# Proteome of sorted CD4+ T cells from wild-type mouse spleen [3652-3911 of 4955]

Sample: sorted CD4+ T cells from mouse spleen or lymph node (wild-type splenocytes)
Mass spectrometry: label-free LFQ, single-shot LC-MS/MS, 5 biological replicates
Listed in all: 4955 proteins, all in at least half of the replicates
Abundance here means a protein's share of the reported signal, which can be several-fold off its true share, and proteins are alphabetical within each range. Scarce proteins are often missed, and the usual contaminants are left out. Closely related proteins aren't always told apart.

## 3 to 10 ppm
2410004B18Rik
9930111J21Rik2
Abcd1
Acox3
Acsl1
Agps
Ahsa2
Alkbh5
Ank1
Ankrd28
Anks1a
Arhgap31
Arl6ip4
Armc6
Art2b/Art2a
Ascc3
Atp13a1
Atp5mk
Avl9
Becn1
Bicra
Bola3
Brd7
Bri3bp
Brpf1
C3
Cactin
Camp
Carmil2
Castor1
Ccdc43
Ccdc50
Ccnl1
Cd27
Cdc123
Cdk12
Cdk13
Cep135
Cep192
Cfap20
Chchd6
Chd8
Chid1
Chkb
Ciao3
Cluh
Cog4
Commd1
Commd6
Comtd1
Crbn
Crebbp
Crtc3
Ctu2
Cwf19l2
Cxxc1
Dcaf11
Ddhd2
Ddx10
Dennd4b
Dlg1
Dmap1
Dnph1
Dpp8
Ebp
Ep400
Ercc4
Eri3
Erlin2
Fam177a1
Fgg
Focad
Foxp3
Fuom
Gabarapl1/Gabarap
Gale
Gba2
Gbp11
Gigyf1
Gk
Gmeb1
Gns
Gpatch11
Grsf1
Gsk3b
Gtf2a2
Gtf2h1
Gtf2h2
Haus5
Hcfc2
Heatr6
Helb
Hint3
Hltf
Hpgds
Idua
Igf2
Imp3
Imp4
Inpp5k
Ints12
Itch
Kat8
Katna1
Kifc1
Klc3
Kyat3
Lat
Ldlrap1
Lhpp
Lrrfip2
Ltn1
Lyrm4
Map3k2
Map3k5
Mcee
Meaf6
Med10
Med11
Med29
Men1
Mettl1
Mettl13
Mlst8
Mpc2
Mrpl1
Mrpl11
Mrpl24
Mrpl9
Mrps23
Mrps31
Mrps34
Mtco1
Mtfr1l
Naip2
Nbas
Nbn
Ncor2
Ndrg2
Ndufaf1
Ndufaf3
Ndufaf5
Nedd1
Nfkbia
Nfrkb
Nlrx1
Nme3
Nme4
Nob1
Nr2c2
Nrp1
Nudt2
Nudt3
Odf2
Pars2
Paxx
Pced1b
Pcf11
Pcyox1
Pdpr
Pdxdc1
Pfkfb3
Pfn2
Phc3
Pkn2
Pls3
Poc5
Pola1
Pold4
Polr1f
Polr1h
Ppan
Ppip5k2
Ppp4r1
Ppp4r3b
Prim1
Prkra
Psmg3
Pten
Ptpn12
Ptpn23
Q9CRC3, UPF0235 protein C15orf40 homolog
Rabl3
Rabl6
Rheb
Riok1
Rnaseh2b
Rnf7
Rpf1
Rrp8
Rrs1
Rtf2
Rtn4
Rwdd4
Scfd2
Scpep1
Scyl1
Sdhaf4
Sec63
Serpina1b
Setd7
Sh2d3c
Sik3
Slc25a22
Slc28a2
Smc5
Snap47
Spast
Spata13
Spen
Sptlc2
Srp19
Ssbp1
Ssna1
Steep1
Stfa3
Stub1
Stx8
Sugp1
Supv3l1
Synj1
Synrg
Tada1
Tapbpl
Tbc1d4
Tbck
Tbrg4
Tex30
Tlk1
Tmsb15b1
Tor1a
Tor2a
Traf5
Trappc13
Trappc9
Trim34a/Trim34b
Trip13
Trp53i11
Ube2e1
Ube2o
Ubr1
Uhrf2
Uprt
Utp25
Utp6
Vps16
Vps39
Vps50
Wdfy1
Wdfy4
Wdr4
Wdr46
Wdr73
Xpo6
Ypel5
Zbtb2
Zhx2
Znf830
Znfx1
Znrd2